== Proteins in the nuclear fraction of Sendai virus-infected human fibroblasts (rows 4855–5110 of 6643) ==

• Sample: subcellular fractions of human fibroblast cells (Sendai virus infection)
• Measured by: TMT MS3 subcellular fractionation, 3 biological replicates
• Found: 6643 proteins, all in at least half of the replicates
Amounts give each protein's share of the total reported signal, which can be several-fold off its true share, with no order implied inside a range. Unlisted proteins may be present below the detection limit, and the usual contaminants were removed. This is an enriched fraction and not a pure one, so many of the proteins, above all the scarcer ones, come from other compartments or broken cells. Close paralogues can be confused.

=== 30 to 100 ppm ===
• ABL2 [P42684]
• ACP1 [P24666]
• AFAP1L1 [Q8TED9]
• AGO3 [Q9H9G7]
• AGPAT5 [Q9NUQ2]
• ANGPTL2 [Q9UKU9]
• ARMC6 [Q6NXE6]
• BCL7B [Q9BQE9]
• BECN1 [Q14457]
• BUD23 [O43709]
• C11orf98 [E9PRG8]
• C2CD2 [Q9Y426]
• CAMK4 [Q16566]
• CCDC97 [Q96F63]
• CMC1 [Q7Z7K0]
• CNOT8 [Q9UFF9]
• COMMD9 [Q9P000]
• CORO2B [Q9UQ03]
• DCBLD2 [Q96PD2]
• DCHS1 [Q96JQ0]
• DHX40 [Q8IX18]
• DNAJC25 [Q9H1X3]
• DNAJC5 [Q9H3Z4]
• EVI5 [O60447]
• FAT4 [Q6V0I7]
• GAA [P10253]
• GLI2 [P10070]
• GMPPB [Q9Y5P6]
• GNAO1 [P09471]
• GTPBP2 [Q9BX10]
• HIF1AN [Q9NWT6]
• HPS6 [Q86YV9]
• IFT74 [Q96LB3]
• IGFBP4 [P22692]
• IRF1 [P10914]
• ISCA2 [Q86U28]
• KATNB1 [Q9BVA0]
• KCTD18 [Q6PI47]
• LATS1 [O95835]
• LRP2 [P98164]
• MFSD10 [Q14728]
• MRM1 [Q6IN84]
• MROH1 [Q8NDA8]
• MRPS18C [Q9Y3D5]
• MTARC2 [Q969Z3]
• MTF2 [Q9Y483]
• MYH16 [Q9H6N6]
• N4BP1 [O75113]
• NCDN [Q9UBB6]
• NIF3L1 [Q9GZT8]
• OSBPL6 [Q9BZF3]
• PHC3 [Q8NDX5]
• PIK3R2 [O00459]
• PLCD1 [P51178]
• PLPP3 [O14495]
• PNPLA8 [Q9NP80]
• POLE3 [Q9NRF9]
• PRKAB2 [O43741]
• PRKACA [P17612]
• PRPF39 [Q86UA1]
• PYGO2 [Q9BRQ0]
• RAD1 [O60671]
• RAF1 [P04049]
• RBCK1 [Q9BYM8]
• SAMD1 [Q6SPF0]
• SHTN1 [A0MZ66]
• SMURF1 [Q9HCE7]
• SNX25 [Q9H3E2]
• SOS1 [Q07889]
• SPRYD4 [Q8WW59]
• STAT5A [P42229]
• TANGO6 [Q9C0B7]
• TCP11L1 [Q9NUJ3]
• TEX30 [Q5JUR7]
• TFPI [P10646]
• TGFB2 [P61812]
• TMEM126A [Q9H061]
• TMEM62 [Q0P6H9]
• TMT1A [Q9H8H3]
• TOR3A [Q9H497]
• TRAPPC9 [Q96Q05]
• TUBGCP5 [Q96RT8]
• USP32 [Q8NFA0]
• VAMP2 [P63027]
• VAMP5 [O95183]
• VPS25 [Q9BRG1]
• WDR47 [O94967]
• WIPI2 [Q9Y4P8]
• WWTR1 [Q9GZV5]
• ZNF277 [Q9NRM2]
• ZNF460 [Q14592]

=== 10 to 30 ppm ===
• ACACB [O00763]
• ACAN [P16112]
• ACSS2 [Q9NR19]
• ADAMTSL1 [Q8N6G6]
• ADNP2 [Q6IQ32]
• ANAPC2 [Q9UJX6]
• ANKRD52 [Q8NB46]
• ARL13B [Q3SXY8]
• ARL6IP4 [Q66PJ3]
• ARSA [P15289]
• ATG3 [Q9NT62]
• ATG9A [Q7Z3C6]
• B4GALT7 [Q9UBV7]
• BCOR [Q6W2J9]
• BORCS6 [Q96GS4]
• BRK1 [Q8WUW1]
• CASP7 [P55210]
• CCDC92 [Q53HC0]
• CCDC9B [Q6ZUT6]
• CDH6 [P55285]
• CDKN1A [P38936]
• CDR2L [Q86X02]
• CDS2 [O95674]
• CHEK2 [O96017]
• CHRM2 [P08172]
• COLGALT2 [Q8IYK4]
• COMMD7 [Q86VX2]
• COMMD8 [Q9NX08]
• CPEB2 [Q7Z5Q1]
• CUL7 [Q14999]
• CYTH3 [O43739]
• DERPC [P0CG12]
• DOK1 [Q99704]
• EDEM1 [Q92611]
• ELP3 [Q9H9T3]
• EPC1 [Q9H2F5]
• EPHA5 [P54756]
• ERCC1 [P07992]
• FAM204A [Q9H8W3]
• FAM83D [Q9H4H8]
• FBXL20 [Q96IG2]
• FBXO30 [Q8TB52]
• FERRY3 [Q9NQ89]
• FGD1 [P98174]
• FITM2 [Q8N6M3]
• FLAD1 [Q8NFF5]
• FN3KRP [Q9HA64]
• FOCAD [Q5VW36]
• FPGS [Q05932]
• GABPB1 [Q06547]
• GATB [O75879]
• GGT7 [Q9UJ14]
• GLUL [P15104]
• GMDS [O60547]
• GMNN [O75496]
• GNPTG [Q9UJJ9]
• GORASP1 [Q9BQQ3]
• GPATCH2 [Q9NW75]
• GPX1 [P07203]
• GRB10 [Q13322]
• GTF2H4 [Q92759]
• HACD1 [B0YJ81]
• HAUS3 [Q68CZ6]
• IDUA [P35475]
• IFT81 [Q8WYA0]
• ING3 [Q9NXR8]
• IREB2 [P48200]
• KANSL3 [Q9P2N6]
• KAT5 [Q92993]
• LARP1B [Q659C4]
• LIPA [P38571]
• LIX1L [Q8IVB5]
• LMBRD2 [Q68DH5]
• LPXN [O60711]
• LRRC42 [Q9Y546]
• MADD [Q8WXG6]
• MAEA [Q7L5Y9]
• MAN1A1 [P33908]
• MANBAL [Q9NQG1]
• MAPK8IP3 [Q9UPT6]
• MAPRE2 [Q15555]
• MARCHF5 [Q9NX47]
• MARCKSL1 [P49006]
• MARF1 [Q9Y4F3]
• MBIP [Q9NS73]
• MCUR1 [Q96AQ8]
• MED21 [Q13503]
• MPV17 [P39210]
• MSL1 [Q68DK7]
• MSRA [Q9UJ68]
• MSTO1 [Q9BUK6]
• MTHFS [P49914]
• MTMR9 [Q96QG7]
• MTSS2 [Q765P7]
• NABP2 [Q9BQ15]
• NBR1 [Q14596]
• NCK1 [P16333]
• NDUFA11 [Q86Y39]
• NEK4 [P51957]
• NEU1 [Q99519]
• NFATC2IP [Q8NCF5]
• NGLY1 [Q96IV0]
• NPEPL1 [Q8NDH3]
• NUDT12 [Q9BQG2]
• OBSCN [Q5VST9]
• OCIAD2 [Q56VL3]
• OGFOD3 [Q6PK18]
• OSBPL2 [Q9H1P3]
• PDE4DIP [Q5VU43]
• PDF [Q9HBH1]
• PDSS2 [Q86YH6]
• PI4K2B [Q8TCG2]
• PIK3R1 [P27986]
• PLD3 [Q8IV08]
• PODXL [O00592]
• POLE2 [P56282]
• POLK [Q9UBT6]
• POLR3D [P05423]
• PPCS [Q9HAB8]
• PPIP5K1 [Q6PFW1]
• PRR14 [Q9BWN1]
• RALBP1 [Q15311]
• RAP2B [P61225]
• REPIN1 [Q9BWE0]
• RHBDF1 [Q96CC6]
• RILPL1 [Q5EBL4]
• S100A16 [Q96FQ6]
• SCAP [Q12770]
• SENP2 [Q9HC62]
• SLC16A1 [P53985]
• SLC1A4 [P43007]
• SLC25A16 [P16260]
• SLC31A1 [O15431]
• SLC38A1 [Q9H2H9]
• SMAP1 [Q8IYB5]
• SNF8 [Q96H20]
• SNX30 [Q5VWJ9]
• SNX33 [Q8WV41]
• SRA1 [Q9HD15]
• TEP1 [Q99973]
• TFCP2 [Q12800]
• TGFBR2 [P37173]
• TINF2 [Q9BSI4]
• TMCO3 [Q6UWJ1]
• TMEM205 [Q6UW68]
• TPRKB [Q9Y3C4]
• TRAF5 [O00463]
• TRAPPC10 [P48553]
• TRIM2 [Q9C040]
• TTC19 [Q6DKK2]
• TTC5 [Q8N0Z6]
• TTF1 [Q15361]
• TTI1 [O43156]
• TTPAL [Q9BTX7]
• TUBGCP6 [Q96RT7]
• TYK2 [P29597]
• UBE2L6 [O14933]
• VEPH1 [Q14D04]
• VTI1B [Q9UEU0]
• WASHC2C [Q9Y4E1]
• WDR35 [Q9P2L0]
• WDR59 [Q6PJI9]
• WIPF1 [O43516]
• XPNPEP3 [Q9NQH7]
• ZC3H12C [Q9C0D7]